# Mus musculus Faim Fas apoptotic inhibitory molecule 1

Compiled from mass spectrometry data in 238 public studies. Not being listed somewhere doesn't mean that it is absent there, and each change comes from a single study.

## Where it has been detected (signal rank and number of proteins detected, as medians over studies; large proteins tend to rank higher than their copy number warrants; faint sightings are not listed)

* Hepa 1-6 cells [rank 500 of 4500 (1 study)]
* sciatic nerve [rank 790 of 6400 (5 studies, 480 to 1300)]
* neural retina [rank 970 of 6200 (2 studies, 600 to 1300)]
* rod photoreceptors [rank 410 of 1100 (1 study)]
* retina [rank 810 of 3800 (14 studies, middle half 690 to 940)]
* γδT17 cells [rank 1300 of 6100 (1 study)]
* lens fiber cells [rank 1000 of 2300 (1 study)]
* cultured microglia [rank 2000 of 7000 (1 study)]
* spinal cord macrophages [rank 2200 of 8400 (1 study)]
* spermatocytes [rank 2100 of 7000 (1 study)]
* MH22a cells [rank 2100 of 6300 (1 study)]
* oocytes and preimplantation embryos [rank 1300 of 2600 (1 study)]
* brain endothelial cells [rank 1800 of 4900 (4 studies, 1500 to 2000)]
* microglia [rank 2100 of 6100 (8 studies, middle half 2000 to 2500)]
* peripheral nerve [rank 1500 of 2900 (1 study)]
* RAW264.7 cells [rank 1900 of 4500 (2 studies, 950 to 2800)]
* CD4+ T cells [rank 2400 of 7100 (7 studies, 1800 to 4100)]
* reticulocytes [rank 1400 of 2500 (1 study)]
* natural killer cells [rank 2000 of 4600 (1 study)]
* MII oocytes [rank 2200 of 5200 (2 studies, 1700 to 2600)]
* bone marrow inflammatory monocytes [rank 2500 of 6700 (1 study)]
* naive CD8+ T cells [rank 2100 of 4700 (2 studies, 1900 to 2300)]
* naive CD4+ T cells [rank 2000 of 4200 (2 studies, 1800 to 2100)]
* cortical astrocytes [rank 2500 of 6500 (1 study)]
* lung adenocarcinoma cells [rank 2300 of 5500 (1 study)]
* N9 microglia [rank 2500 of 6300 (1 study)]
* small cell lung cancer cells [rank 2400 of 5700 (1 study)]
* BV-2 cells [rank 2500 of 6200 (3 studies, 2200 to 3700)]
* bone marrow-derived macrophages [rank 2500 of 6300 (5 studies, 2100 to 4100)]
* hematopoietic progenitor cells [rank 2600 of 6600 (1 study)]
* BMA3.1A7 cells [rank 2400 of 5500 (1 study)]
* dorsal root ganglion [rank 3100 of 8800 (2 studies, 2700 to 3600)]
* round spermatids [rank 2700 of 6100 (2 studies, 2500 to 2800)]
* pluripotent stem cells [rank 2900 of 7000 (1 study)]
* late 2-cell embryo [rank 2500 of 5200 (2 studies, 2100 to 3000)]
* visceral adipose tissue [rank 3400 of 8700 (1 study)]
* peritoneal macrophages [rank 3000 of 6800 (1 study)]
* testis [rank 3100 of 7200 (5 studies, 300 to 4800)]
* marginal zone B cells [rank 2600 of 4900 (1 study)]
* splenic marginal zone B cells [rank 2600 of 4900 (1 study)]
* CD8+ T cells [rank 3100 of 6800 (9 studies, middle half 2200 to 3300)]
* NSC-34 cells [rank 3000 of 6300 (1 study)]
* late 1-cell embryo [rank 2700 of 5200 (2 studies, 2100 to 3300)]
* leukemia stem cells [rank 2900 of 6100 (2 studies, 2500 to 3300)]
* spleen B cells [rank 2900 of 5900 (2 studies)]
* retinal progenitor cells [rank 2600 of 4700 (1 study)]
* blood progenitor cells [rank 3500 of 8300 (1 study)]
* splenic red pulp macrophages [rank 3100 of 6400 (1 study)]
* pancreatic cancer organoids [rank 2800 of 5100 (1 study)]
* lymph node T cells [rank 3200 of 7000 (1 study)]
* full-grown oocytes [rank 2500 of 4200 (1 study)]
* Th17 cells [rank 2200 of 3100 (1 study)]
* subcutaneous adipose tissue [rank 3700 of 8700 (1 study)]
* oocytes [rank 2400 of 3700 (3 studies, 2300 to 2900)]
* lung fibroblasts [rank 3300 of 7100 (1 study)]
* forebrain [rank 3400 of 7600 (1 study)]
* spinal cord stem cell cultures [rank 2800 of 4900 (1 study)]
* Ba/F3 cells [rank 2900 of 5300 (2 studies, 2300 to 3500)]
* mini-oocytes [rank 3100 of 6000 (1 study)]
* ovary [rank 3600 of 7900 (1 study)]
* immortalized bone marrow-derived macrophages [rank 2900 of 5100 (3 studies, 2700 to 3000)]
* embryonic stem cells [rank 3100 of 5900 (12 studies, middle half 2700 to 3700)]
* J774A.1 cells [rank 3200 of 5900 (1 study)]
* liver [rank 3500 of 7100 (7 studies, 1800 to 6900)]
* cytotoxic T cells [rank 3300 of 6600 (5 studies, 3000 to 3700)]
* activated CD4+ T cells [rank 2900 of 4800 (1 study)]
* Th2 cells [rank 3500 of 7100 (1 study)]
* primary neurons [rank 4000 of 9200 (1 study)]
* T cells [rank 3500 of 6800 (2 studies, 2800 to 4200)]
* hippocampal neurons [rank 3600 of 7300 (2 studies, 3100 to 4100)]
* cultured hippocampal neurons [rank 2800 of 4400 (1 study)]
* spermatogonia [rank 3300 of 5900 (2 studies, 3100 to 3500)]
* preosteoclasts [rank 3200 of 5600 (1 study)]
* paw skin [rank 3600 of 6900 (2 studies, 2800 to 4400)]
* thoracic aorta [rank 3900 of 7900 (1 study)]
* IMG microglial cells [rank 3900 of 7700 (2 studies, 3800 to 4000)]
* B cells [rank 3500 of 6000 (1 study)]
* hippocampus [rank 3700 of 6700 (9 studies, middle half 3300 to 3800)]
* immortalized macrophages [rank 3200 of 4900 (1 study)]
* C2C12 cells [rank 3800 of 7200 (1 study)]
* Hoxb8-derived macrophages [rank 2900 of 4300 (1 study)]
* small intestine [rank 3700 of 6900 (1 study)]
* AML cells [rank 3400 of 5600 (1 study)]
* corpus callosum [rank 3100 of 4500 (1 study)]
* iKras PDAC cells [rank 3300 of 5100 (1 study)]
* spinal cord neural stem cells [rank 3400 of 5400 (1 study)]
* pancreatic islets [rank 4300 of 8500 (2 studies, 3500 to 5200)]
* glomerulus [rank 3700 of 6300 (1 study)]
* pancreatic epithelial cells [rank 3500 of 5400 (1 study)]
* activated B cells [rank 4200 of 7800 (2 studies, 3600 to 4800)]
* brown adipose tissue [rank 3800 of 6300 (2 studies, 3000 to 4600)]
* peritoneal exudate cells [rank 3300 of 4700 (1 study)]
* brain [rank 4000 of 6900 (12 studies, middle half 3100 to 4600)]
* tenocytes [rank 3800 of 6200 (1 study)]
* cerebral cortex [rank 4100 of 7000 (4 studies, 3100 to 4900)]
* neuroblastoma tumor [rank 4400 of 8200 (2 studies, 4000 to 4900)]
* neocortex [rank 3500 of 5100 (1 study)]
* epididymal white adipose tissue [rank 3800 of 5900 (2 studies, 2500 to 5100)]
* colon [rank 4700 of 8800 (1 study)]
* nucleus accumbens [rank 3700 of 5400 (1 study)]
* spleen [rank 4200 of 7200 (4 studies, 2500 to 5900)]
* embryonic fibroblasts [rank 4200 of 6900 (10 studies, middle half 3100 to 4400)]
* lung [rank 4000 of 6300 (7 studies, 2600 to 5500)]
* thalamus [rank 4700 of 8800 (1 study)]
* primary myoblasts [rank 3900 of 6000 (1 study)]
* lung tumor [rank 3800 of 5500 (1 study)]
* cerebellum [rank 4300 of 6900 (3 studies, 2200 to 4800)]
* astrocytes [rank 4100 of 6100 (1 study)]
* kidney glomerulus [rank 4900 of 8800 (1 study)]
* diaphragm [rank 4100 of 6100 (1 study)]
* kidney [rank 4300 of 6700 (3 studies, 3300 to 4300)]
* striatum [rank 4600 of 7800 (3 studies, 2200 to 5100)]
* hepatocytes [rank 4600 of 7700 (2 studies, 3900 to 5300)]
* MutuDC cells [rank 4200 of 6400 (1 study)]
* embryo head [rank 4600 of 7400 (1 study)]
* hypothalamus [rank 4200 of 6200 (2 studies, 4100 to 4200)]
* pancreas [rank 4800 of 7900 (1 study)]
* adipose tissue [rank 4400 of 6500 (1 study)]
* mammary xenograft tumor (Homo sapiens with Mus musculus) [rank 4900 of 8100 (1 study)]
* somites [rank 4800 of 7500 (1 study)]
* posterior presomitic mesoderm [rank 4800 of 7400 (1 study)]
* muscle stem cells [rank 4600 of 6900 (1 study)]
* NIH-3T3 cells [rank 4600 of 6800 (1 study)]
* thymus [rank 5100 of 7900 (2 studies)]
* B16-F10 cells [rank 5000 of 7400 (1 study)]
* podocytes [rank 5100 of 7400 (1 study)]
* anterior presomitic mesoderm [rank 5100 of 7500 (1 study)]
* glomeruli [rank 6000 of 9700 (1 study)]

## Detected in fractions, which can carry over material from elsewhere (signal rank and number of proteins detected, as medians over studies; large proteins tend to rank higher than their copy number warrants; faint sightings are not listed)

* retina photoreceptor segments, photoreceptor segments [rank 170 of 3000 (1 study)]
* retina outer nuclear layer, outer nuclear layer [rank 230 of 3200 (1 study)]
* brain microvessels, microvascular fragments [rank 1200 of 9100 (1 study)]
* bone marrow, cytoplasm [rank 1800 of 7300 (1 study)]

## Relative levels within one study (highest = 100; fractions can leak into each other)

* brain 100, liver 59, kidney 52
* sciatic nerve 100, dorsal root ganglion 11, paw skin 10, dorsal spinal cord 6
* fractions of neural stem cells: cytosol 100, whole 52, nucleus 9

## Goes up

* B cells purified from lymph nodes of adult C57BL/6 mice | anti-IgM + IL-4 (40 h) vs naive | 1.5-fold (n=3)
* sorted CD45-intermediate B220-intermediate IgM-negative pro- and pre-B cell precursors from bone marrow of mice | leukemia with heterozygous mutant IL7R vs control pro/pre-B cells | 1.6-fold (n=3)
* CD8 T cells from spleen of mice | Ant2 knockout vs wild type | quantified only in Ant2 knockout (n=5)
* mouse embryonic fibroblasts and early iPSC colonies during reprogramming with Yamanaka factors | day 3 vs day 0 of reprogramming, CYLD-deficient | 7-fold (n=3)
* immortalized bone-marrow-derived macrophages from mice | Pam3CSK4 (100 ng/mL, 6 h) vs untreated | 1.9-fold (n=3)
* immortalized bone-marrow-derived macrophages from mice | Pam3CSK4 priming then transfected Kdo2-lipid A vs untreated | 2.2-fold (n=3)
* immortalized bone-marrow-derived macrophages from mice | Pam3CSK4 priming then transfected lipid IVa vs untreated | 2.1-fold (n=3)
* inguinal white adipose tissue of adult male C57BL/6J mice | high-fat diet-induced obesity vs chow-fed control | 1.8-fold (n=5)
* whole lenses of postnatal day 30 C57BL/6J mice vs whole lenses of postnatal day 1 C57BL/6J mice | postnatal day 30 vs postnatal day 1, wild type | 2-fold (n=3)
* cytoplasmic fraction of livers from 3-month-old C57BL/6 mice | hepatocyte-specific Atg7 knockout vs control | 2.3-fold
* spleen of C57BL/6J mice | 4 weeks vs 1 week of age | 1.5-fold (n=10)

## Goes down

* mouse embryonic fibroblasts and early iPSC colonies during reprogramming with Yamanaka factors | CYLD-deficient vs wild-type, day 3 of reprogramming | 1.8-fold (n=3)
* mouse embryonic fibroblasts and early iPSC colonies during reprogramming with Yamanaka factors | CYLD-deficient vs wild-type, day 4 of reprogramming | 1.9-fold (n=3)
* mouse embryonic stem cells (E14TG2a) differentiated towards epiblast-like cells | 72 h of epiblast-like cell induction vs untreated | 1.8-fold (n=4)
* retina of Gpatch11 wild-type and mutant mice, total lysate (input) | homozygous Gpatch11 exon 4 deletion mutant vs wild type | 2.3-fold (n=4)
* neural retina of mice | AdipoR1 knockout vs wild type | 2.7-fold (n=6)
* retinas of adult C57BL/6J mice | Rho P23H/WT retinitis pigmentosa model vs wild type | 1.7-fold (n=8)
* retina of dark-reared C57BL/6J mice at about postnatal day 37 | rd10 retinal degeneration vs wild type, both dark-reared | 2.3-fold (n=4)
* retinas of young adult C57BL/6J mice raised in the dark until P28 then in cyclic light | rd10 retinal degeneration vs wild type | quantified only in wild-type (n=6)
* sciatic nerve of 4-week-old female mice | spared nerve injury vs sham surgery, 14 days after | 1.8-fold (n=5)
* sciatic nerve of 4-week-old male mice | spared nerve injury vs sham surgery, 14 days after | 1.9-fold (n=6)
* sciatic nerve tissue of adult mice | high-pain neuromas vs uninjured intact nerves | 1.3-fold (n=6)

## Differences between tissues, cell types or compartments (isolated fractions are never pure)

* Mus musculus | isolated brain endothelial cells vs full brain tissue | 2.8-fold higher (n=4)
* Mus musculus | dorsal spinal cord vs dorsal root ganglia | 1.8-fold lower (n=6)
* Mus musculus | hippocampus vs cerebral cortex | 1.7-fold higher (n=16)
* Mus musculus | kidney vs brain | 2-fold lower (n=2)
* Mus musculus | liver vs brain | 1.7-fold lower (n=2)
* mouse neural stem cells | nucleus vs whole cell input | 5.3-fold lower (n=4)
* mouse neural stem cells | nucleus vs cytosol | 11-fold lower (n=4)
* Mus musculus | outer nuclear layer vs photoreceptor segments, in control mice | 1.5-fold lower (n=6)